# Mus musculus Rfx7 – DNA-binding protein RFX7 [F8VPJ6]

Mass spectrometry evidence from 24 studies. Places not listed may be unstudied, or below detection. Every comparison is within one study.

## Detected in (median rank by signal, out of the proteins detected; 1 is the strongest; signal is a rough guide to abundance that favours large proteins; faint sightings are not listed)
  Th17 cells — rank 2400 of 6000 (1 study)
  B cells — rank 3400 of 7500 (1 study)
  marginal zone B cells — rank 3000 of 4900 (1 study)
  splenic marginal zone B cells — rank 3000 of 4900 (1 study)
  pluripotent stem cells — rank 3700 of 7000 (1 study)
  IMG microglial cells — rank 4700 of 8300 (1 study)
  T cells — rank 4100 of 6100 (1 study)
  Th2 cells — rank 4600 of 7100 (1 study)
  CD8+ T cells — rank 4700 of 7200 (2 studies, 4400 to 4900)
  blood progenitor cells — rank 5100 of 8300 (1 study)
  CD4+ T cells — rank 4900 of 7100 (1 study)

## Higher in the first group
  CD19+ B cells sorted from lymph nodes of adult C57BL/6 mice | LPS and IL-4 (24 h) vs naive | 2.1-fold (n=3)
  CD8+ T cells from wild-type mice | CD3/CD28 stimulation for 48 h vs not stimulated, Foxk1 knockout | 1.6-fold (n=4)
  allograft tumors of mouse melanoma cells grown in C57BL/6 mice | Ndufs4 knockout vs non-targeting control | 1.4-fold (n=4)
  oocytes isolated from mouse ovaries | postnatal day 5 vs day 2 | 1.6-fold (n=6)
  oocytes isolated from mouse ovaries | postnatal day 10 vs day 5 | 1.7-fold (n=6)
  oocytes isolated from mouse ovaries | postnatal day 15 vs day 10 | 1.8-fold (n=6)

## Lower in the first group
  splenic B cells from Cd23-cre mice activated for 24 h on CD40L-expressing feeder cells with IL-4 | Eif4a1 knockout vs wild type | 2.9-fold (n=3)
  splenic CD23+ B cells from mice, purified and stimulated in vitro | TLR9 ligand added vs none, in wild-type B cells stimulated with anti-IgM and anti-CD40 | 1.7-fold (n=4)
  splenic CD23+ B cells from mice, purified and stimulated in vitro | TLR9 ligand added vs none, in Rock1 knockout B cells stimulated with anti-IgM and anti-CD40 | 1.6-fold (n=4)
  Lin-negative leukemia stem cells sorted from spleens of leukemic mice | Slc6a6 (TauT) knockout vs wild type | 1.8-fold (n=5)
  cultured primary mouse mast cells | IgE and IL-33 vs untreated | 1.6-fold (n=4)
  cultured primary mouse mast cells | IL-4 and IL-33 vs untreated | 1.5-fold (n=4)
  cultured primary mouse mast cells | IgE, IL-4 and IL-33 vs untreated | 1.8-fold (n=4)

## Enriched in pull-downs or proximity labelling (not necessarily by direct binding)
  streptavidin pull-downs from mouse embryonic stem cells expressing a p300 proximity-labelling fusion | biotin-labelled p300 proximity pull-down vs no-biotin control | quantified only in Plus biotin (n=6)
  streptavidin pull-downs from mouse gastruloids expressing a p300 proximity-labelling fusion | biotin-labelled p300 proximity pull-down vs no-biotin control | 47-fold (n=3)

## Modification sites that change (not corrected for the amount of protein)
  S1125 phosphorylation (F8VPJ6): ULK1/ULK2 double knockout mouse embryonic fibroblasts | HBSS starvation (1 h) vs fed DMEM, in ULK1-re-expressing cells | 1.6-fold higher (n=5)
  S1125 phosphorylation (F8VPJ6): mouse embryonic stem cells (E14TG2a) differentiated towards epiblast-like cells | 72 h of epiblast-like cell induction vs untreated | 3.4-fold lower (n=4)
  S1165 phosphorylation (F8VPJ6): ULK1/ULK2 double knockout mouse embryonic fibroblasts | HBSS starvation (1 h) vs fed DMEM, in ULK1-re-expressing cells | 1.9-fold higher (n=5)
  S1177 phosphorylation (F8VPJ6): mouse embryonic stem cells (E14TG2a) differentiated towards epiblast-like cells | 72 h of epiblast-like cell induction vs untreated | 2.5-fold lower (n=4)
  S1224 phosphorylation (F8VPJ6): mouse embryonic stem cells grown in SILAC medium | etoposide (0.5 µM, 4 h) vs untreated | 1.6-fold higher (n=2)
  S299 phosphorylation (F8VPJ6): ULK1/ULK2 double knockout mouse embryonic fibroblasts | HBSS starvation (1 h) vs fed DMEM, in ULK1-re-expressing cells | 1.8-fold higher (n=5)
  S322 phosphorylation (F8VPJ6): ULK1/ULK2 double knockout mouse embryonic fibroblasts | HBSS starvation (1 h) vs fed DMEM, in ULK1-re-expressing cells | 2-fold higher (n=5)
  S379 phosphorylation (F8VPJ6): ULK1/ULK2 double knockout mouse embryonic fibroblasts | HBSS starvation (1 h) vs fed DMEM, in ULK1-re-expressing cells | 1.6-fold higher (n=5)
  S418 phosphorylation (F8VPJ6): mouse 3T3-L1 adipocytes differentiated in culture | insulin (100 nM, 10 min) vs no insulin, in control cells | quantified only in control insulin (n=6)
  S418 phosphorylation (F8VPJ6): mouse 3T3-L1 adipocytes differentiated in culture | insulin (100 nM, 10 min) vs no insulin, in dexamethasone-treated cells | quantified only in dex insulin (n=4)
  S418 phosphorylation (F8VPJ6): mouse 3T3-L1 adipocytes differentiated in culture | chronic insulin vs untreated, both insulin-stimulated | 3.3-fold lower (n=4)
  T448 phosphorylation (F8VPJ6): mouse Ba/F3 pro-B cells expressing JAK2 V617F | MEK inhibitor vs DMSO | quantified only in MEK inhibitor (n=4)
  T988 phosphorylation (F8VPJ6): mouse Ba/F3 pro-B cells expressing JAK2 V617F | Ybx1 shRNA knockdown vs non-targeting shRNA | 1.8-fold lower (n=4)